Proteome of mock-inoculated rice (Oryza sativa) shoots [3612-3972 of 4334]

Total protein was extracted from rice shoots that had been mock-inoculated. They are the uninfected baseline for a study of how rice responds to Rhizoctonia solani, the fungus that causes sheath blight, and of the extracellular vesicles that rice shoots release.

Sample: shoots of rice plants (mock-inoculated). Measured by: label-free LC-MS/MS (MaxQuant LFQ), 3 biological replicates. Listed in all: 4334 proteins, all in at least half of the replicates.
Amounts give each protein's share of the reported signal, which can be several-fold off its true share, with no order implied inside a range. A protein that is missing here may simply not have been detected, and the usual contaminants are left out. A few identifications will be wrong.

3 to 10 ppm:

| gene | description |
| --- | --- |
| 2ODD33 | Homoarginine-6-hydroxylase 2-ODD-233 |
| 4CL4 | 4-coumarate--CoA ligase 4 |
| ABCG31 | ABC transporter G family member 31 |
| ABNORMAL SHOOT IN YOUTH LIKE | Molybdate-anion transporter |
| AMI1 | Amidase 1 |
| ASMT1 | Acetylserotonin O-methyltransferase 1 |
| BASS2 | Probable sodium/metabolite cotransporter BASS2, chloroplastic |
| BRI1 | Brassinosteroid LRR receptor kinase BRI1 |
| CCC1 | Cation-chloride cotransporter 1 |
| Cht11 | Chitinase 11 |
| CPK3 | Calcium-dependent protein kinase 3 |
| CYL4 | Cyclase-like protein 4 |
| D14 | Strigolactone esterase D14 |
| DAO | 2-oxoglutarate-dependent dioxygenase DAO |
| DRB1 | Double-stranded RNA-binding protein 1 |
| EGY2 | Probable zinc metalloprotease EGY2, chloroplastic |
| ESV1 | Protein EARLY STARVATION 1, chloroplastic |
| ETFB | Electron transfer flavoprotein subunit beta, mitochondrial |
| EXLA2 | Expansin-like A2 |
| EXPA5 | Expansin-A5 |
| EXPA6 | Expansin-A6 |
| EXPB11 | Expansin-B11 |
| G1L7/G1L8/G1L9 | Protein G1-like7 |
| GCD1 | Protein GAMETE CELL DEFECTIVE 1, mitochondrial |
| GH3.5 | Jasmonoyl--L-amino acid synthetase GH3.5 |
| GL1-6 | Very-long-chain aldehyde decarbonylase GL1-6 |
| GLP2/GER6/Os08g0189700 | Germin-like protein 8-10 |
| GNA1/Os02g0717700 | Glucosamine 6-phosphate N-acetyltransferase 1 |
| GOS2 | Protein translation factor SUI1 homolog |
| HAK7 | Potassium transporter 7 |
| HCT2 | Hydroxycinnamoyltransferase 2 |
| HSP26.2 | 26.2 kDa heat shock protein, mitochondrial |
| HSP81-2 | Heat shock protein 81-2 |
| HXK4 | Hexokinase-4, chloroplastic |
| IRL1 | Plant intracellular Ras-group-related LRR protein 1 |
| IRL7 | Plant intracellular Ras-group-related LRR protein 7 |
| KIN13A | Kinesin-like protein KIN-13A |
| KIN5A | Kinesin-like protein KIN-5A |
| LOC_Os03g01150 | Os03g0101100 protein |
| LOC_Os03g01222 | Formyl transferase family protein, expressed |
| LOC_Os03g02030 | Folylpolyglutamate synthase |
| LOC_Os03g03570 | non-specific serine/threonine protein kinase |
| LOC_Os03g03949 | Expressed protein |
| LOC_Os03g05320 | (RAP Annotation release2) Galactose-binding like domain containing protein |
| LOC_Os03g07580 | Nucleoporin family protein, putative, expressed |
| LOC_Os03g12150 | Receptor-like serine/threonine-protein kinase |
| LOC_Os03g12300 | HEAT repeat family protein, expressed |
| LOC_Os03g14030 | Os03g0243900 protein |
| LOC_Os03g15540 | HEAT repeat family protein, expressed |
| LOC_Os03g15920 | Expressed protein |
| LOC_Os03g15940 | LIM-domain protein |
| LOC_Os03g16210 | Os03g0268900 protein |
| LOC_Os03g17900 | Hydrolase, alpha/beta fold family protein, expressed |
| LOC_Os03g18410 | DNA-directed RNA polymerases I and III subunit RPAC1 |
| LOC_Os03g22140 | Os03g0340700 protein |
| LOC_Os03g23909 | Os03g0355200 protein |
| LOC_Os03g30000 | Hexosyltransferase |
| LOC_Os03g30460 | Os03g0417900 protein |
| LOC_Os03g38020 | Mps one binder kinase activator-like 1A, putative, expressed |
| LOC_Os03g40070 | beta-aspartyl-peptidase |
| LOC_Os03g47010 | Endo-1,4-beta-xylanase, putative, expressed |
| LOC_Os03g48090 | Os03g0685600 protein |
| LOC_Os03g50740 | Expressed protein |
| LOC_Os03g51550 | Os03g0725400 protein |
| LOC_Os03g52010 | Lecithin:cholesterol acyltransferase family protein, expressed |
| LOC_Os03g52040 | Os03g0730400 protein |
| LOC_Os03g55270 | Os03g0760600 protein |
| LOC_Os03g61050 | Defective in exine formation protein, putative, expressed |
| LOC_Os03g62020 | Harpin-induced protein 1 containing protein |
| LOC_Os03g62640 | Os03g0843500 protein |
| LOC_Os10g07290 | glucan endo-1,3-beta-D-glucosidase |
| LOC_Os10g08840 | Maspardin |
| LOC_Os10g32300 | Os10g0460900 protein |
| LOC_Os10g37280 | Os10g0516800 protein |
| LOC_Os10g38060 | phospholipase D |
| LOC_Os10g38780 | Glutathione S-transferase |
| LOC_Os10g39120 | Os10g0536000 protein |
| LOC_Os10g41460 | Expressed protein |
| LOC_Os10g42090 | Nuclear protein E3-3, isoform a, putative, expressed |
| LOC_Os10g42320 | 60S ribosomal export protein NMD3 |
| LOC_Os10g42630 | (RAP Annotation release2) NERD domain containing protein |
| LOC_Os11g07500 | DEAD/DEAH box helicase family protein, expressed |
| LOC_Os11g11490 | Os11g0222000 protein |
| LOC_Os11g12050 | NBS-LRR type disease resistance protein, putative, expressed |
| LOC_Os11g25170 | Os11g0438700 protein |
| LOC_Os11g26190 | Expressed protein |
| LOC_Os11g29700 | Expressed protein |
| LOC_Os11g40100 | Os11g0615200 protein |
| LOC_Os11g43600 | Os11g0657100 protein |
| LOC_Os12g06220 | Harpin-induced protein 1 containing protein, expressed |
| LOC_Os12g06260 | Harpin-induced protein 1 containing protein, expressed |
| LOC_Os12g07450 | Os12g0172500 protein |
| LOC_Os12g07500 | Expressed protein |
| LOC_Os12g10720 | glutathione transferase |
| LOC_Os12g31460 | DnaJ domain containing protein, expressed |
| LOC_Os12g35290 | Conserved oligomeric Golgi complex subunit 8 |
| LOC_Os12g37510 | Glycosyltransferase |
| LOC_Os12g38920 | Heparanase-like protein 2, putative, expressed |
| LOC_Os12g39420 | Os12g0583900 protein |
| LYP6 | LysM domain-containing GPI-anchored protein LYP6 |
| MAP70.1/MAP70.2 | Microtubule-associated protein 70-1 |
| MAP70.3 | Microtubule-associated protein 70-3 |
| MED20 | Mediator of RNA polymerase II transcription subunit 20 |
| MPK5 | Mitogen-activated protein kinase 5 |
| MSRB1 | Peptide methionine sulfoxide reductase B1, chloroplastic |
| MTP4 | Metal tolerance protein 4 |
| nad5 | NADH-ubiquinone oxidoreductase chain 5 |
| NPR5 | BTB/POZ domain and ankyrin repeat-containing protein NPR5 |
| OEP21 | Outer envelope pore protein 21, chloroplastic |
| Os01g0110400 | Os01g0110400 protein |
| Os01g0140400 | Os01g0140400 protein |
| Os01g0151700 | Os01g0151700 protein |
| Os01g0153400 | Os01g0153400 protein |
| Os01g0164400 | Os01g0164400 protein |
| Os01g0166100 | Probable staphylococcal-like nuclease CAN1 |
| Os01g0169900 | Os01g0169900 protein |
| Os01g0187400 | Os01g0187400 protein |
| Os01g0200400 | Os01g0200400 protein |
| Os01g0205900 | Peroxidase |
| Os01g0216000 | Os01g0216000 protein |
| Os01g0216400 | Os01g0216400 protein |
| Os01g0232800 | Glycosyltransferase family 92 protein |
| Os01g0251000 | Os01g0251000 protein |
| Os01g0266500 | Os01g0266500 protein |
| Os01g0299400 | Os01g0299400 protein |
| Os01g0558850 | Os01g0558850 protein |
| Os01g0616900 | CTP synthase |
| Os01g0631900 | Os01g0631900 protein |
| Os01g0648600 | Os01g0648600 protein |
| Os01g0656600 | Os01g0656600 protein |
| Os01g0713200 | Os01g0713200 protein |
| Os01g0715800 | Os01g0715800 protein |
| Os01g0746200 | Nuclear pore complex protein Nup85 |
| Os01g0764900 | Os01g0764900 protein |
| Os01g0793200 | Os01g0793200 protein |
| Os01g0796400 | Os01g0796400 protein |
| Os01g0831200 | EIP1 |
| Os01g0834200 | V-type proton ATPase subunit a |
| Os01g0850900 | Os01g0850900 protein |
| Os01g0856600 | Os01g0856600 protein |
| Os01g0889800 | Os01g0889800 protein |
| Os01g0891300 | Os01g0891300 protein |
| Os01g0904200 | Os01g0904200 protein |
| Os01g0929000 | Os01g0929000 protein |
| Os01g0964000 | Os01g0964000 protein |
| Os02g0115600 | Os02g0115600 protein |
| Os02g0152800 | DNA-directed RNA polymerase subunit |
| Os02g0161200 | Zinc finger CCCH domain-containing protein 13 |
| Os02g0176700 | Calcium-transporting ATPase |
| Os02g0217500 | Protein CLP1 homolog |
| Os02g0219400 | Os02g0219400 protein |
| Os02g0250400 | Os02g0250400 protein |
| Os02g0301500 | RNA helicase |
| Os02g0326600 | Os02g0326600 protein |
| Os02g0524600 | Os02g0524600 protein |
| Os02g0533000 | Os02g0533000 protein |
| Os02g0557600 | Os02g0557600 protein |
| Os02g0564000 | glutathione transferase |
| Os02g0606000 | Os02g0606000 protein |
| Os02g0606300 | Os02g0606300 protein |
| Os02g0608400 | Mitochondrial proton/calcium exchanger protein |
| Os02g0610400 | Os02g0610400 protein |
| Os02g0613600 | Os02g0613600 protein |
| Os02g0643000 | Os02g0643000 protein |
| Os02g0684300 | Os02g0684300 protein |
| Os02g0702800 | Os02g0702800 protein |
| Os02g0705400 | Os02g0705400 protein |
| Os02g0712700 | Os02g0712700 protein |
| Os02g0726000 | Os02g0726000 protein |
| Os02g0728100 | Os02g0728100 protein |
| Os02g0733300 | Endoglucanase 6 |
| Os02g0733800 | Os02g0733800 protein |
| Os02g0735100 | Os02g0735100 protein |
| Os02g0736500 | Nicastrin |
| Os02g0741800 | Os02g0741800 protein |
| Os02g0746000 | Os02g0746000 protein |
| Os02g0768700 | Os02g0768700 protein |
| Os02g0794400 | Os02g0794400 protein |
| Os02g0810300 | Os02g0810300 protein |
| Os02g0826200 | (RAP Annotation release2) dTDP-4-dehydrorhamnose reductase family protein |
| Os02g0834700 | Os02g0834700 protein |
| Os03g0105300 | Os03g0105300 protein |
| Os03g0107400 | Os03g0107400 protein |
| Os03g0129200 | Os03g0129200 protein |
| Os03g0143851 | Os03g0143851 protein |
| Os03g0229600 | Os03g0229600 protein |
| Os03g0255200 | Os03g0255200 protein |
| Os03g0294200 | Os03g0294200 protein |
| Os03g0320100 | Os03g0320100 protein |
| Os03g0565500 | Elongation factor G, mitochondrial |
| Os03g0648900 | 5'-nucleotidase |
| Os03g0704100 | Os03g0704100 protein |
| Os03g0762300 | Os03g0762300 protein |
| Os03g0766900 | Proteasome assembly chaperone 2 |
| Os04g0105500 | UMP-CMP kinase 2 |
| Os04g0165400 | Os04g0165400 protein |
| Os04g0223000 | Os04g0223000 protein |
| Os04g0252400 | Probable protein transport Sec1a |
| Os04g0266900 | transketolase |
| Os04g0272700 | Glycosyltransferase |
| Os04g0282400/Os02g0460200 | Flowering-promoting factor 1-like protein 4 |
| Os04g0320200 | Os04g0320200 protein |
| Os04g0372700 | Os04g0372700 protein |
| Os04g0378200 | Os04g0378200 protein |
| Os04g0429800 | Nicotinate phosphoribosyltransferase |
| Os04g0452400 | Os04g0452400 protein |
| Os04g0458300 | Aldose 1-epimerase |
| Os04g0466600 | Os04g0466600 protein |
| Os04g0485100 | Serine/threonine protein phosphatase 2A regulatory subunit |
| Os04g0490100 | Protoporphyrinogen oxidase |
| Os04g0492100 | RBR-type E3 ubiquitin transferase |
| Os04g0501700 | Gamma-tubulin complex component |
| Os04g0504000 | adenine phosphoribosyltransferase |
| Os04g0519900 | Os04g0519900 protein |
| Os04g0520000 | Os04g0520000 protein |
| Os04g0524400 | Os04g0524400 protein |
| Os04g0545200 | Os04g0545200 protein |
| Os04g0589600 | Alpha-1,3/1,6-mannosyltransferase ALG2 |
| Os04g0619500 | Os04g0619500 protein |
| Os04g0635700 | Os04g0635700 protein |
| Os04g0636100 | Hexosyltransferase |
| Os04g0642000 | Os04g0642000 protein |
| Os04g0649700 | non-specific serine/threonine protein kinase |
| Os04g0660500 | non-specific serine/threonine protein kinase |
| Os04g0689500 | Os04g0689500 protein |
| Os04g0689900 | Os04g0689900 protein |
| Os04g0690300 | Os04g0690300 protein |
| Os05g0120200 | ABC transporter G family member 5 |
| Os05g0168400 | Os05g0168400 protein |
| Os05g0241000 | Os05g0241000 protein |
| Os05g0383000 | Mitochondrial fission 1 protein |
| Os05g0406800 | non-specific serine/threonine protein kinase |
| Os05g0459700 | Os05g0459700 protein |
| Os05g0480400 | Os05g0480400 protein |
| Os05g0526400 | Reticulon-like protein |
| Os05g0548900 | phosphoethanolamine N-methyltransferase |
| Os05g0575300 | Os05g0575300 protein |
| Os05g0579000 | Os05g0579000 protein |
| Os06g0112400 | Os06g0112400 protein |
| Os06g0121500 | Os06g0121500 protein |
| Os06g0170500/Os07g0281000 | Zinc finger CCCH domain-containing protein 40 |
| Os06g0208300 | Os06g0208300 protein |
| Os06g0210200 | N-acyl-aliphatic-L-amino acid amidohydrolase |
| Os06g0214900 | demethylphylloquinone reductase |
| Os06g0256300 | Os06g0256300 protein |
| Os06g0300600 | Large ribosomal subunit protein mL46 |
| Os06g0301300 | Os06g0301300 protein |
| Os06g0320000 | Thioredoxin-like protein Clot |
| Os06g0351500 | Os06g0351500 protein |
| Os06g0593800 | Glycosyltransferase |
| Os06g0601000 | Os06g0601000 protein |
| Os06g0638900 | Os06g0638900 protein |
| Os06g0676600 | Os06g0676600 protein |
| Os06g0679800 | Os06g0679800 protein |
| Os06g0686400 | Os06g0686400 protein |
| Os06g0715600 | BRISC and BRCA1-A complex member 2 |
| Os06g0725200 | Os06g0725200 protein |
| Os06g0728800 | Os06g0728800 protein |
| Os07g0143700 | DEAD-box ATP-dependent RNA helicase 53 |
| Os07g0167100 | Glutamine-dependent NAD(+) synthetase |
| Os07g0169600 | Os07g0169600 protein |
| Os07g0172500 | Os07g0172500 protein |
| Os07g0182100 | Os07g0182100 protein |
| Os07g0191700 | Os07g0191700 protein |
| Os07g0211900 | Os07g0211900 protein |
| Os07g0245200 | Os07g0245200 protein |
| Os07g0295400 | Os07g0295400 protein |
| Os07g0418600 | Os07g0418600 protein |
| Os07g0445600 | Os07g0445600 protein |
| Os07g0485400 | Os07g0485400 protein |
| Os07g0508000 | RNA helicase |
| Os07g0526400 | Os07g0526400 protein |
| Os07g0540100 | Os07g0540100 protein |
| Os07g0551300 | Receptor-like serine/threonine-protein kinase |
| Os07g0556300 | Os07g0556300 protein |
| Os07g0565700 | Os07g0565700 protein |
| Os07g0584500 | Os07g0584500 protein |
| Os07g0586000 | Os07g0586000 protein |
| Os07g0604500 | Os07g0604500 protein |
| Os07g0607800 | Acidic leucine-rich nuclear phosphoprotein 32-related protein 1 |
| Os07g0619100 | Os07g0619100 protein |
| Os07g0645200 | Os07g0645200 protein |
| Os07g0658200 | Os07g0658200 protein |
| Os07g0661300 | Ubiquitin carboxyl-terminal hydrolase |
| Os07g0663600 | Os07g0663600 protein |
| Os07g0687500 | Os07g0687500 protein |
| Os07g0694600 | Arogenate dehydratase |
| Os08g0143400 | Lysine-specific histone demethylase 1 homolog 2 |
| Os08g0176100 | Phosphopantothenate--cysteine ligase 2 |
| Os08g0178100 | Os08g0178100 protein |
| Os08g0425800 | Os08g0425800 protein |
| Os08g0440000 | Golgi SNAP receptor complex member 1 |
| Os08g0476300 | Os08g0476300 protein |
| Os08g0483200 | Os08g0483200 protein |
| Os08g0505900 | non-specific serine/threonine protein kinase |
| Os08g0522400 | L-ascorbate peroxidase |
| Os08g0525000 | Os08g0525000 protein |
| Os08g0559000 | Os08g0559000 protein |
| Os08g0566900 | Os08g0566900 protein |
| Os09g0284200 | Serine/threonine-protein phosphatase |
| Os09g0297000 | Ferrochelatase-1, chloroplastic |
| Os09g0314300 | Os09g0314300 protein |
| Os09g0364000 | Zinc finger CCCH domain-containing protein 59 |
| Os09g0372400 | Os09g0372400 protein |
| Os09g0375400 | Os09g0375400 protein |
| Os09g0386500 | Os09g0386500 protein |
| Os09g0411700 | Peptidyl-prolyl cis-trans isomerase |
| Os09g0450300 | Os09g0450300 protein |
| Os09g0461700 | Os09g0461700 protein |
| Os09g0462100 | Os09g0462100 protein |
| Os09g0476100 | Os09g0476100 protein |
| Os09g0503100 | Os09g0503100 protein |
| Os09g0516600 | hydroxyacylglutathione hydrolase |
| Os09g0532700 | Os09g0532700 protein |
| Os09g0544900 | Os09g0544900 protein |
| Os09g0565400 | Os09g0565400 protein |
| Os09g0568800 | 40S ribosomal protein S25 |
| Os10g0412050 | Os10g0412050 protein |
| Os10g0509200 | Os10g0509200 protein |
| Os10g0516300 | Electron transfer flavoprotein-ubiquinone oxidoreductase, mitochondrial |
| Os10g0578000 | Os10g0578000 protein |
| Os11g0120600 | Bis(5'-adenosyl)-triphosphatase |
| Os11g0180200 | Os11g0180200 protein |
| Os11g0248200 | Os11g0248200 protein |
| Os11g0303500 | Os11g0303500 protein |
| Os11g0573000 | ubiquitinyl hydrolase 1 |
| Os11g0587500 | Os11g0587500 protein |
| Os11g0687200 | Os11g0687200 protein |
| Os12g0163700 | Actin |
| Os12g0170700 | Os12g0170700 protein |
| Os12g0287300 | Os12g0287300 protein |
| Os12g0405100/Os11g0472000 | Zinc finger CCCH domain-containing protein 66 |
| Os12g0595800 | Os12g0595800 protein |
| OSKbeta1 | Beta subunit 1 of SnRK1 |
| P0045D08.120 | Chloride channel protein |
| P0413G02.28 | Os01g0777200 protein |
| P0617C02.121 | Os07g0105900 protein |
| PEX11-1 | Peroxisomal membrane protein 11-1 |
| PIN1A | Auxin efflux carrier component 1a |
| pinA | Bowman-Birk type proteinase inhibitor A |
| PNP2 | Polyribonucleotide nucleotidyltransferase 2, mitochondrial |
| POLD1 | DNA polymerase delta catalytic subunit |
| prx132 | Peroxidase |
| prx55 | Peroxidase |
| PSD2 | Phosphatidylserine decarboxylase proenzyme 2 |
| QSOX1 | Sulfhydryl oxidase 1 |
| R40G3 | Ricin B-like lectin R40G3 |
| RAN1 | GTP-binding nuclear protein Ran-1 |
| RPL2 | Large ribosomal subunit protein uL2m |
| rps13 | Small ribosomal subunit protein uS13m |
| rps14 | Small ribosomal subunit protein uS14c |
| SAPK2/SAPK10 | Serine/threonine-protein kinase SAPK2 |
| SCAMP6 | Secretory carrier-associated membrane protein 6 |
| SCP26 | Serine carboxypeptidase-like 26 |
| SERK4 | LRR receptor kinase SERK2 |
| SPS1 | Probable sucrose-phosphate synthase 1 |
| SRP19 | Signal recognition particle 19 kDa protein |
| TGA2.2/TGA2.1 | Transcription factor TGA2.2 |
| VPS9A | Vacuolar protein sorting-associated protein 9A |
| XDH | Xanthine dehydrogenase |
| ZEP | Zeaxanthin epoxidase, chloroplastic |